Metabolites in bone marrow cells of diabetic MKR mice, negative-ion LC-MS

Total bone marrow was flushed from 12-week-old male MKR mice given daily intraperitoneal PBS for 14 days. MKR mice, on an FVB background, carry a kinase-dead IGF-1 receptor in skeletal muscle and become insulin resistant and diabetic. Cell extracts were analysed by untargeted reversed-phase LC-MS in negative ion mode.

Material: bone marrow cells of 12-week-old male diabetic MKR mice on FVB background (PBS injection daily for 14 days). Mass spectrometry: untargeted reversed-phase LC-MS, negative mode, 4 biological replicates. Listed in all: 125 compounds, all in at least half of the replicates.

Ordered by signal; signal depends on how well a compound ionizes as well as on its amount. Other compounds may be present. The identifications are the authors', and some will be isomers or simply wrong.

1. Taurine
2. Citric acid
3. Malic acid
4. Glutamic acid
5. Erythrulose
6. Fumaric acid
7. Isoleucine
8. Aminobutyric acid
9. Threonic acid
10. Lactic acid
11. Aspartic acid
12. Threonine
13. Ketoleucine
14. Butyric acid
15. Uridine
16. Myristic acid
17. Hydroxyisobutyric acid
18. Pyruvic acid
19. Xanthine
20. Pyrroline hydroxycarboxylic acid
21. Pentadecanoic acid
22. 2-Oxoisovaleric acid
23. Glutathione
24. Phosphoethanolamine
25. N-Acetylaspartic acid
26. Alanine
27. Valine
28. Phenylalanine
29. AMP
30. IMP
31. Sarcosine
32. Proline
33. Histidine
34. Inosine
35. Arachidonic acid
36. N-Formylmethionine
37. Uric acid
38. Serine
39. Succinic semialdehyde
40. Tyrosine
41. Oxalic acid
42. 3-Methylpyruvic acid
43. Hypoxanthine
44. Glucose
45. Thymidine
46. Homocysteinesulfinic acid
47. 3-Hydroxyproline
48. Arginine
49. Adenine
50. Methionine
51. N-Acetylcadaverine
52. 5-Aminolevulinic acid
53. Glucose 6-phosphate
54. Hydroxyhydroquinone
55. Lauric acid
56. CMP
57. Maleamic acid
58. 2-Oxoglutaric acid
59. Uracil
60. Aconitic acid
61. Gulonic acid
62. Cytidine
63. Lysine
64. Thymine
65. Asparagine
66. Pyridoxal
67. Glyceraldehyde 3-phosphate
68. Hydroxypyruvic acid
69. Dihydrouracil
70. Homocysteic acid
71. 2-(alpha-D-Mannosyl)-3-phosphoglyceric acid
72. 5-Aminoimidazole-4-carboxamide
73. Pyrrole-2-carboxylic acid
74. Glycolic acid
75. Creatine
76. Glutamine
77. Ribose 5-phosphate
78. Tryptophan
79. Glutathione disulfide
80. Glutaric acid
81. UMP
82. ADMA
83. Cinnamic acid
84. Proline betaine
85. Cysteine
86. Ornithine
87. ADP
88. N-Acetylglucosamine
89. Pantothenic acid
90. Aspartic acid 4-semialdehyde
91. Mannitol
92. Adenosine
93. Glyceric acid 3-phosphate
94. 2-Oxoglutaramic acid
95. Hypotaurine
96. N-Carbamoylputrescine
97. Hydantoin-5-propionic acid
98. Cytosine
99. Ascorbic acid
100. PG
101. Nicotinuric acid
102. Sedoheptulose 7-phosphate
103. Ribose
104. Phosphonopyruvic acid
105. Glucuronic acid
106. Pipecolic acid
107. Glycerol 2-phosphate
108. Glyceric acid
109. Coumaric acid
110. Guanidoacetic acid
111. 4-Hydroxypyridine
112. Guanosine
113. Fucose
114. Tartaric acid
115. Hydroxyglutamic acid
116. Indole-3-acetic acid
117. Oxaloacetic acid
118. Citrulline
119. CAR 3:0
120. Histidinol
121. Creatinine
122. Erythrose 4-phosphate
123. Taurocyamine
124. Sucrose
125. Glycerol

Taurine leads, followed by citrate and malate, with fumarate, lactate and pyruvate also near the top; these are intermediates of the citric-acid cycle and glycolysis. Uridine and free amino acids such as glutamate, isoleucine and aspartate also rank among the most intense signals.